**Gallus gallus NP_001007840.1 – 14-3-3 protein eta**

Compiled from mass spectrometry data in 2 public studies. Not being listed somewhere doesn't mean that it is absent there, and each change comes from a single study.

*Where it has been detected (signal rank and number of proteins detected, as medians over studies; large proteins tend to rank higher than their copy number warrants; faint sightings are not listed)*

- DF-1 cells (Gallus gallus with Infectious bursal disease virus) — #530 of 2900 (1 study)
- DF-1 cells — #550 of 2800 (1 study)
- egg tooth — #700 of 1400 (1 study)
- upper beak epithelium — #920 of 1500 (1 study)